# Enterococcus faecalis EF_0176, Basic membrane protein family

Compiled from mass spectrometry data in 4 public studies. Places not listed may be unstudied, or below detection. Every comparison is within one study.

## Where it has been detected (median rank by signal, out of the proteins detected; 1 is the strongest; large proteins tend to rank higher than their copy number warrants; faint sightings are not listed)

• cultured cells; #340 of 1700 (2 studies, 160 to 520)

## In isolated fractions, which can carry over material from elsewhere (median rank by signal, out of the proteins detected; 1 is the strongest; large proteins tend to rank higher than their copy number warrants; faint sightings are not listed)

• cultured cells, soluble fraction; #250 of 1500 (1 study)

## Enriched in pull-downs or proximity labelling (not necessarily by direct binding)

• probe-labelled Enterococcus faecalis V583 cells, avidin pull-down; probe A-PM-P1 50 µM vs DMSO: 2.3-fold (n=3)